Ddx41 – Probable ATP-dependent RNA helicase DDX41, Mus musculus

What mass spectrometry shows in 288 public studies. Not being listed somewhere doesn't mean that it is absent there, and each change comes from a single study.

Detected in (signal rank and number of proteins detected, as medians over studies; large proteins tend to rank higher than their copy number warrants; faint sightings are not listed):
• Th17 cells [rank 780 of 6000 (1 study)]
• ML-1 cells [rank 850 of 7000 (1 study)]
• activated CD4+ T cells [rank 830 of 4600 (2 studies, 790 to 860)]
• B16-F10 cells [rank 1100 of 7400 (1 study)]
• lymph node T cells [rank 1300 of 7000 (1 study)]
• naive CD4+ T cells [rank 1100 of 4200 (2 studies, 860 to 1200)]
• embryo head [rank 1400 of 7400 (1 study)]
• γδT17 cells [rank 1400 of 6100 (1 study)]
• N9 microglia [rank 1400 of 6300 (1 study)]
• B cells [rank 1400 of 6000 (3 studies, 1300 to 2000)]
• somites [rank 1600 of 7500 (1 study)]
• anterior presomitic mesoderm [rank 1800 of 7500 (1 study)]
• spermatogonia [rank 1600 of 5900 (2 studies, 1200 to 1900)]
• activated B cells [rank 1800 of 7800 (2 studies)]
• immortalized macrophages [rank 1400 of 4900 (1 study)]
• NSC-34 cells [rank 1600 of 6300 (1 study)]
• posterior presomitic mesoderm [rank 1800 of 7400 (1 study)]
• E0771 cells [rank 1700 of 6000 (1 study)]
• LLC cells [rank 1600 of 5500 (1 study)]
• spleen B cells [rank 1700 of 5900 (2 studies, 1600 to 1800)]
• retinal progenitor cells [rank 1500 of 4700 (1 study)]
• cytotoxic T cells [rank 1800 of 6600 (5 studies, 1500 to 3100)]
• Th2 cells [rank 2000 of 7200 (2 studies, 1600 to 2300)]
• mIMCD-3 cells [rank 1700 of 5100 (2 studies, 1300 to 2100)]
• T cells [rank 2000 of 6800 (2 studies, 1900 to 2100)]
• kidney medullary cells [rank 1600 of 4200 (1 study)]
• MutuDC cells [rank 2000 of 6400 (1 study)]
• pluripotent stem cells [rank 2100 of 7000 (1 study)]
• IMG microglial cells [rank 2300 of 7700 (2 studies, 1500 to 3000)]
• bone marrow pro/pre-B cells [rank 1700 of 4200 (1 study)]
• blood progenitor cells [rank 2400 of 8300 (1 study)]
• kidney glomerulus [rank 2500 of 8800 (1 study)]
• head [rank 2000 of 5800 (1 study)]
• B16 cells [rank 2000 of 5600 (1 study)]
• Neuro-2a cells [rank 2400 of 7200 (2 studies, 2300 to 2400)]
• embryo [rank 2100 of 5400 (2 studies, 1900 to 2300)]
• spinal cord stem cell cultures [rank 2000 of 4900 (1 study)]
• CD8+ T cells [rank 2400 of 6700 (11 studies, middle half 2100 to 2700)]
• gastruloids [rank 2100 of 5000 (1 study)]
• ovary [rank 2500 of 6900 (2 studies, 2000 to 3000)]
• macrophages [rank 2200 of 5500 (2 studies, 2100 to 2400)]
• cortical astrocytes [rank 2400 of 6500 (1 study)]
• GT1-7 cells [rank 2000 of 4200 (1 study)]
• spermatocytes [rank 2600 of 7000 (1 study)]
• neocortex [rank 2200 of 5100 (1 study)]
• neural stem cells [rank 2500 of 6500 (2 studies, 2300 to 2700)]
• round spermatids [rank 2400 of 6100 (2 studies, 1800 to 3100)]
• fibroblasts [rank 2500 of 6400 (2 studies, 2400 to 2600)]
• CGR8 cells [rank 2500 of 6000 (1 study)]
• lung tumor [rank 2100 of 4400 (1 study)]
• thymus [rank 2800 of 7900 (2 studies, 2500 to 3200)]
• muscle stem cells [rank 2500 of 5900 (2 studies, 1800 to 3100)]
• embryonic stem cells [rank 2300 of 5100 (22 studies, middle half 2000 to 2800)]
• neuroblastoma tumor [rank 3000 of 8200 (2 studies, 2800 to 3100)]
• lung adenocarcinoma cells [rank 2400 of 5500 (1 study)]
• AML12 cells [rank 2500 of 5800 (2 studies, 1600 to 3400)]
• fetal liver HSPCs [rank 2000 of 3800 (1 study)]
• bone marrow-derived macrophages [rank 2600 of 6300 (6 studies, 1400 to 3200)]
• bone marrow inflammatory monocytes [rank 2700 of 6700 (1 study)]
• pre-B cells [rank 1800 of 3000 (2 studies, 1800 to 1900)]
• BV-2 cells [rank 2600 of 6200 (3 studies, 2100 to 3300)]
• podocytes [rank 2900 of 7400 (1 study)]
• tenocytes [rank 2600 of 6200 (1 study)]
• spinal cord macrophages [rank 3100 of 8400 (1 study)]
• glomeruli [rank 3400 of 9700 (1 study)]
• microglia [rank 2900 of 7000 (5 studies, 2300 to 3800)]
• MEF cells [rank 2400 of 5100 (1 study)]
• preMegE bone marrow progenitors [rank 2200 of 4200 (1 study)]
• oocytes [rank 2400 of 4700 (2 studies, 2000 to 2700)]
• inhibitory forebrain neurons [rank 2100 of 3800 (1 study)]
• preCFU-E bone marrow progenitors [rank 2300 of 4400 (1 study)]
• forebrain excitatory neurons [rank 2400 of 4700 (1 study)]
• LM3 cells [rank 2600 of 5800 (1 study)]
• preosteoclasts [rank 2600 of 5600 (1 study)]
• pancreatic epithelial cells [rank 2600 of 5400 (1 study)]
• CD4+ T cells [rank 3000 of 7100 (7 studies, 1700 to 3300)]
• colon epithelial cells [rank 2900 of 6800 (3 studies, 1900 to 3200)]
• natural killer cells [rank 2400 of 4600 (1 study)]
• RAW264.7 cells [rank 2600 of 5300 (3 studies, 2200 to 3100)]
• NIH-3T3 cells [rank 2800 of 6200 (4 studies, 2200 to 4000)]
• MIN6 cells [rank 3300 of 8300 (1 study)]
• T-cell blasts [rank 2400 of 4100 (1 study)]
• bone marrow neutrophils [rank 2400 of 4200 (1 study)]
• naive CD8+ T cells [rank 2500 of 4700 (2 studies, 2300 to 2700)]
• marginal zone B cells [rank 2600 of 4900 (1 study)]
• splenic marginal zone B cells [rank 2600 of 4900 (1 study)]
• CLU177 cells [rank 2400 of 4100 (1 study)]
• colon epithelium (Mus musculus with Citrobacter rodentium) [rank 2900 of 6300 (1 study)]
• hepatoma cells [rank 3400 of 8600 (1 study)]
• hematopoietic progenitor cells [rank 3000 of 6600 (1 study)]
• cortical neurons (Mus musculus with West Nile virus) [rank 2600 of 4800 (1 study)]
• bEnd.3 cells [rank 2800 of 5600 (1 study)]
• MH22a cells [rank 3000 of 6300 (1 study)]
• hepatocytes [rank 3200 of 7100 (2 studies, 2500 to 3800)]
• osteoclasts [rank 2200 of 3400 (1 study)]
• Ba/F3 cells [rank 2800 of 5300 (2 studies, 2600 to 3000)]
• embryonic fibroblasts [rank 3200 of 6400 (17 studies, middle half 2300 to 3800)]
• liver endothelial cells [rank 2500 of 4100 (1 study)]
• blood myeloid cells [rank 3100 of 6000 (1 study)]
• Hepa 1-6 cells [rank 3500 of 7800 (1 study)]
• primary myoblasts [rank 2900 of 5000 (2 studies, 2400 to 3300)]
• cortical neurons [rank 3100 of 5800 (6 studies, 2200 to 4600)]
• pancreatic cancer organoids [rank 2900 of 5100 (1 study)]
• small cell lung cancer cells [rank 3100 of 5700 (1 study)]
• lineage-negative bone marrow cells [rank 2600 of 4000 (1 study)]
• testis [rank 3700 of 7800 (4 studies, 3000 to 4100)]
• C2C12 cells [rank 3500 of 7200 (1 study)]
• liver [rank 3500 of 7200 (18 studies, middle half 2900 to 4200)]
• glomerulus [rank 3300 of 6200 (2 studies, 1900 to 4700)]
• splenic red pulp macrophages [rank 3400 of 6400 (1 study)]
• brain [rank 4100 of 9400 (3 studies, 3800 to 5700)]
• BMA3.1A7 cells [rank 3100 of 5500 (1 study)]
• pancreatic islets [rank 3900 of 8400 (3 studies, 3500 to 5100)]
• Pfa1 cells [rank 2700 of 4100 (1 study)]
• alveolar macrophages [rank 2700 of 4000 (1 study)]
• glomerular endothelial cells [rank 2700 of 4000 (1 study)]
• primary neurons [rank 4100 of 9200 (1 study)]
• cultured microglia [rank 3600 of 7000 (1 study)]
• J774A.1 cells [rank 3400 of 5900 (1 study)]
• femur [rank 3400 of 6200 (1 study)]
• spleen [rank 3800 of 7500 (9 studies, middle half 2800 to 4300)]
• full-grown oocytes [rank 2900 of 4200 (1 study)]
• immortalized bone marrow-derived macrophages [rank 3200 of 5100 (3 studies, 1700 to 3600)]
• forearm bone [rank 3600 of 6400 (1 study)]
• pelvis [rank 3500 of 6100 (1 study)]
• paw skin [rank 4000 of 6900 (2 studies, 3900 to 4000)]
• small intestine epithelium [rank 3300 of 4900 (1 study)]
• activated splenocytes [rank 3400 of 5000 (1 study)]
• iKras PDAC cells [rank 3400 of 5100 (1 study)]
• cancer-associated fibroblasts [rank 3600 of 5500 (1 study)]
• intestinal organoids [rank 3500 of 5300 (2 studies, 3100 to 4000)]
• AML cells [rank 3600 of 5600 (1 study)]
• bone marrow [rank 4200 of 7600 (2 studies, 4100 to 4400)]
• cardiac outflow tract [rank 3900 of 6200 (1 study)]
• liver sinusoidal endothelial cells [rank 4000 of 6500 (1 study)]
• kidney [rank 3900 of 6000 (9 studies, middle half 2200 to 4500)]
• hippocampus [rank 4600 of 8000 (2 studies, 4100 to 5000)]
• skin fibroblasts [rank 3700 of 5400 (1 study)]
• mini-oocytes [rank 4000 of 6000 (1 study)]
• kidney tubules [rank 4200 of 6600 (1 study)]
• forebrain [rank 4600 of 7600 (1 study)]
• small intestine [rank 4400 of 6900 (1 study)]
• peritoneal macrophages [rank 4400 of 6800 (1 study)]
• colon [rank 5200 of 9400 (2 studies, 4300 to 6100)]
• lung [rank 5000 of 8400 (5 studies, 2100 to 5400)]
• brown adipose tissue [rank 4800 of 7900 (1 study)]
• visceral adipose tissue [rank 5100 of 8700 (1 study)]
• pancreatic cancer cells [rank 4700 of 7100 (1 study)]
• retina [rank 4800 of 7500 (2 studies, 4700 to 5000)]
• subcutaneous adipose tissue [rank 5200 of 8700 (1 study)]
• gonadal white adipocytes [rank 4900 of 7600 (1 study)]
• lung fibroblasts [rank 4900 of 7100 (1 study)]
• hippocampal neurons [rank 5300 of 8000 (1 study)]
• thoracic aorta [rank 5300 of 7900 (1 study)]
• stomach [rank 5400 of 8000 (2 studies, 5100 to 5800)]
• cerebral cortex [rank 5700 of 8600 (1 study)]
• pancreas [rank 5500 of 7900 (1 study)]

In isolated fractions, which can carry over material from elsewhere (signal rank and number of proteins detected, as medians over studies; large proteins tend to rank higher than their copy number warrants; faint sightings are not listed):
• liver, pericentric heterochromatin [rank 270 of 2100 (1 study)]
• forebrain excitatory neurons, nucleus [rank 450 of 2100 (1 study)]
• pluripotent stem cells, chromatin [rank 750 of 5600 (1 study)]
• liver, nucleus [rank 530 of 2800 (1 study)]
• embryonic stem cells, chromatin [rank 800 of 3900 (4 studies, 670 to 810)]
• brain, nucleus [rank 780 of 3100 (1 study)]
• brown adipose tissue, mitochondria [rank 930 of 4300 (1 study)]
• early differentiated embryonic stem cells, chromatin [rank 940 of 4200 (1 study)]
• epiblast stem cells, chromatin [rank 950 of 4000 (1 study)]
• C2C12 cells, nucleus [rank 1200 of 5800 (1 study)]
• brain, pericentric heterochromatin [rank 820 of 2800 (1 study)]
• mesothelial cells, cytosol [rank 1100 of 4200 (1 study)]
• mesothelial cells, membranes [rank 1500 of 6000 (1 study)]
• embryonic stem cells, nucleus [rank 1700 of 6700 (1 study)]
• bone marrow, cytoplasm [rank 2000 of 8000 (1 study)]

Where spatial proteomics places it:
• nucleus, non-chromatin [E14TG2a cells]
• nucleus [liver]

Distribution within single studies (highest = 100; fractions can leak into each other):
• kidney 100, spleen 11
• liver pericentric heterochromatin 100, liver nucleus 46, brain nucleus 17, brain pericentric heterochromatin 13
• microglia 100, BV-2 cells 46, cultured microglia 28
• fractions of neural stem cells: nucleus 100, whole 34, cytosol 31

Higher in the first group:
• primary B cells from mouse lymph nodes; activated vs naive: 1.7x (n=3)
• cultured mouse cells with mutant ZNG1 vs cultured mouse cells with wild-type ZNG1; ZNG1 mutant vs wild type, both with Beng50: 1.5x (n=4)
• intestinal epithelial cells isolated from the colon of mice; wild-type Citrobacter rodentium infection vs uninfected: 1.4x (n=2)

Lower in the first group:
• mouse EPP2 pancreatic cancer cells with doxycycline-induced Cas9; 50 nM rapamycin (40 h) vs DMSO in Ctu1 knockout cells: 1.5x (n=5)
• mini-gut organoids grown from mouse Lgr5+ intestinal stem cells in Matrigel; differentiated enterocyte-like state (Wnt inhibition with IWP-2) vs crypt-like state (Wnt stimulation with CHIR99021): 1.5x (n=3)
• mini-gut organoids grown in Matrigel from mouse Lgr5+ intestinal stem cells; differentiated (Wnt inhibition, IWP-2) vs crypt-like (Wnt stimulation, CHIR99021): 1.6x (n=3)
• kidney of C57BL/6J mice; 4 weeks vs 1 week of age: 1.9x (n=10)
• cultured primary mouse mast cells; IgE, IL-4 and IL-33 vs untreated: 1.5x (n=4)
• oocyte-like cells (mini-oocytes) induced in culture from mouse embryonic stem cells vs fully grown oocytes collected from ovaries of mice; 4F mini-oocytes (day 21) vs in vivo fully grown oocytes: 1.7x (n=3)
• oocyte-like cells (mini-oocytes) induced in culture from mouse embryonic stem cells vs fully grown oocytes collected from ovaries of mice; 8F mini-oocytes (day 21) vs in vivo fully grown oocytes: 1.6x (n=3)
• retina of mice; Ddx41 KI/KI knock-in vs wild type: 2.1x (n=3)
• right ventricle of mice; Pkp2 conditional knockout vs control: 1.6x (n=5)

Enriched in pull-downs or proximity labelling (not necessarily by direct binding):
• brain tissue of wild-type and R6/2 Huntington's disease model mice, co-immunoprecipitation; anti-RBM5 rabbit antibody pull-down vs no-antibody control, wild type: quantified only in WT RBM5 rabbit Ab (n=4)
• ChIP pull-downs of crosslinked chromatin from mouse R1E embryonic stem cells; TRF2 ChIP vs IgG ChIP: 2.3x (n=4)
• ChIP pull-downs of crosslinked chromatin from mouse liver; TRF2 ChIP vs IgG ChIP: quantified only in TRF2 ChIP (n=4)
• RIME antibody pull-downs from mouse Neuro-2a cells; anti-ARGLU1 pull-down vs IgG, both vehicle-treated: quantified only in ARGLU1 vehicle (n=2)
• RIME antibody pull-downs from mouse Neuro-2a cells; anti-ARGLU1 pull-down vs IgG, both dexamethasone-treated: quantified only in ARGLU1 dexamethasone (n=2)
• anti-DDX41 or IgG immunoprecipitates from mouse retina; anti-DDX41 pull-down from wild-type vs IgG control pull-down: 120x (n=4)

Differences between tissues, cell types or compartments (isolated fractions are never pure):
• Mus musculus; brain capillary fraction vs whole brain lysate: 1.9x higher (n=4)
• Mus musculus; lung vs kidney: quantified only in kidney (n=3)
• Mus musculus nuclear extract; lung vs liver, ZT7: 2.4x lower (n=3)
• mouse neural stem cells; nucleus vs whole cell input: 3x higher (n=4)
• mouse neural stem cells; nucleus vs cytosol: 3.1x higher (n=4)

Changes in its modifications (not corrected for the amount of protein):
• S23 phosphorylation (Q91VN6): mouse Ba/F3 pro-B cells expressing JAK2; JAK2 V617F vs wild-type JAK2, both untreated: 1.6x higher (n=4)
• S23 phosphorylation (Q91VN6): mouse Ba/F3 pro-B cells expressing JAK2; EPO vs untreated, wild-type JAK2: 1.8x higher (n=4)
• S23 phosphorylation (Q91VN6): quiescent primary lung fibroblasts from mice, grown to confluence in culture; 32 °C vs 37 °C, both in 350 mOsm/l medium: 1.3x higher (n=2)
• S66 phosphorylation (Q91VN6): mouse Ba/F3 pro-B cells expressing JAK2; ruxolitinib and EPO vs EPO alone, wild-type JAK2: 1.9x higher (n=4)
• S66 phosphorylation (Q91VN6): ULK1/ULK2 double knockout mouse embryonic fibroblasts; HBSS starvation (1 h) vs fed DMEM, in ULK1-re-expressing cells: 1.5x higher (n=5)
• S68 phosphorylation (Q91VN6): mouse Ba/F3 pro-B cells expressing JAK2; ruxolitinib and EPO vs EPO alone, wild-type JAK2: 2.2x higher (n=4)
• S68 phosphorylation (Q91VN6): mouse Ba/F3 pro-B cells expressing JAK2 V617F; Ybx1 shRNA knockdown vs non-targeting shRNA: 1.7x higher (n=4)